## Caenorhabditis elegans CELE_F02E9.10 WD_REPEATS_REGION domain-containing protein

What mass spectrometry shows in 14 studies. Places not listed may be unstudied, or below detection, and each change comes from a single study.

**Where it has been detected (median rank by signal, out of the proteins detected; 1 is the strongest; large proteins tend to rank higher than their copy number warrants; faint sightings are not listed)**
embryo | #1000 of 1900 (1 study)
whole body | #2400 of 5200 (2 studies, 1700 to 3100)
gonad | #1700 of 2500 (1 study)
whole organism | #2500 of 4800 (4 studies, 2200 to 2800)
whole animal | #2800 of 5000 (3 studies, 2700 to 3000)

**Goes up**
insoluble protein aggregates from Caenorhabditis elegans | day 6 vs day 0, wild type | 1.7× (n=3)
whole adult C. elegans worms | day 5 vs day 1 of adulthood, wild type | 2.3× (n=4)
whole adult C. elegans worms | day 15 vs day 1 of adulthood, wild type | 2.7× (n=4)
whole adult Caenorhabditis elegans worms fed E. coli HT115 | adult day 12 vs adult day 2, both control RNAi | 1.5× (n=5)